Small molecules in onion bulbs by positive-mode LC-MS/MS

Onions used as a hamburger topping were extracted with a methanol-water mixture and analysed by reverse-phase LC-MS/MS in positive ion mode. Names were assigned by matching fragment spectra to libraries, so many metabolites are not captured.

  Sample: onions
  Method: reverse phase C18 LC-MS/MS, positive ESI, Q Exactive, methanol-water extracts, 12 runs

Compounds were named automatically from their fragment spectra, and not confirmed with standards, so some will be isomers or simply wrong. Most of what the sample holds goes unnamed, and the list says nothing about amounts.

| compound | runs identified in |
| --- | --- |
| Feruloyltyramine | 12/12 |
| gamma-Glutamylmethionine | 12/12 |
| Tyrosine | 12/12 |
| Arginine | 11/12 |
| Tetrahydroharman-3-carboxylic acid | 11/12 |
| Asp-Phe | 6/12 |
| Glu-Tyr | 6/12 |
| Glycyl-phenylalanine | 6/12 |
| Pantothenic acid | 6/12 |
| Phenylalanyl-tryptophan | 6/12 |
| Thr-Phe | 6/12 |
| Methionine | 5/12 |
| Trp-Phe | 5/12 |
| Citric acid | 4/12 |
| Glutamine | 4/12 |
| Glutamyl-S-allylcysteine | 4/12 |
| Asparaginyl-phenylalanine | 2/12 |
| Glu-Val-Phe | 2/12 |
| Met-Phe | 2/12 |
| Trp-Trp | 2/12 |

Glutamyl-S-allylcysteine belongs to the gamma-glutamyl-S-alk(en)ylcysteines that store sulfur in Allium species and precede the flavour compounds released on cutting; in onion the match may be the isomeric S-(1-propenyl) form. Gamma-glutamylmethionine is another gamma-glutamyl peptide. Feruloyltyramine is a common plant phenolic amide.